## 2-oxoadipate dioxygenase/decarboxylase (At1g27020) in Arabidopsis thaliana

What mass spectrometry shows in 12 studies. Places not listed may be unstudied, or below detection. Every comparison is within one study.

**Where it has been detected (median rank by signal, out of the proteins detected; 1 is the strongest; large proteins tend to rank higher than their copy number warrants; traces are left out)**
• whole plant [no. 1500 of 4800 (4 studies, 740 to 5100)]
• shoot [no. 1700 of 6100 (2 studies, 1100 to 2400)]
• seedling [no. 1900 of 3800 (5 studies, 550 to 2200)]
• root [no. 3100 of 7300 (2 studies, 2600 to 3600)]

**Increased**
• gun1-101 clpc1 double mutant (20 days) vs wild type (11 days), in seedlings of Arabidopsis thaliana Col-0: 10× (n=3)
• bpg2 mutant with heterozygous uS10c deletion vs wild type, in 3-day-old Arabidopsis thaliana seedlings: 1.7× (n=3)
• var1-1 mutant vs wild type, under cold stress at 12 °C, in whole Arabidopsis thaliana plants: 2× (n=3)
• 48 h phosphate resupply vs continued phosphate starvation, in shoots of Arabidopsis thaliana seedlings: 5× (n=4)

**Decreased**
• carbon starvation vs control with carbon, in Arabidopsis thaliana Col-0 plants: 2.4× (n=4)
• carbon starvation vs control with carbon, in atg5 knockout, in Arabidopsis thaliana plants: 2.1× (n=4)
• nitrogen starvation vs control with nitrogen, in atg5 knockout, in Arabidopsis thaliana plants: 2.1× (n=4)
• carbon starvation vs control with carbon, in atg7 knockout, in Arabidopsis thaliana plants: 3.3× (n=4); this study has 2 more such comparisons